== 13-HOTrE ==

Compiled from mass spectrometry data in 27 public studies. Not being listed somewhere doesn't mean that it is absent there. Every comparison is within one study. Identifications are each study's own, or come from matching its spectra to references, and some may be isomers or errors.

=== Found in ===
- blood plasma (Homo sapiens) [9 studies]
- blood serum (Mus musculus) [3 studies]
- blood serum (Homo sapiens) [2 studies]
- feces (Homo sapiens) [2 studies]
- corpus luteum (Bos taurus) [1 study]
- umbilical cord blood plasma (Homo sapiens) [1 study]
- liver (Macaca fascicularis) [1 study]
- blood serum (Macaca fascicularis) [1 study]
- hepatic portal vein serum (Macaca fascicularis) [1 study]
- bronchoalveolar lavage fluid (Macaca mulatta) [1 study]
- blood plasma (Macaca mulatta) [1 study]
- left lung (Macaca mulatta) [1 study]
- right lung (Macaca mulatta) [1 study]
- trachea (Macaca mulatta) [1 study]
- heart (Mus musculus) [1 study]
- adipose tissue (Mus musculus) [1 study]
- blood plasma (Mus musculus) [1 study]
- cecal contents (Mus musculus) [1 study]
- cecal contents (Mus musculus with Eggerthella lenta) [1 study]
- large intestine contents (Mus musculus) [1 study]
- large intestine contents (Mus musculus with Eggerthella lenta) [1 study]
- small intestine contents (Mus musculus) [1 study]
- small intestine contents (Mus musculus with Eggerthella lenta) [1 study]
- liver (Mus musculus) [1 study]
- blood plasma (Ovis aries) [1 study]
- adipose tissue (Ovis aries) [1 study]
- pulmonary artery (Ovis aries) [1 study]
- colon (Rattus norvegicus) [1 study]
- blood plasma (Rattus norvegicus) [1 study]
- urine (Rattus norvegicus) [1 study]
- leaf (Zea mays) [1 study]
- leaf (Zea mays with Cochliobolus heterostrophus) [1 study]

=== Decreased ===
- tumor-adjacent normal colon of male F344 Pirc rats; EPA-FFA vs control diet: 1.6× (n=7)
- leaves of 14-day-old maize plants; 38°C vs 28°C growth, mock-inoculated: 3.9× (n=5)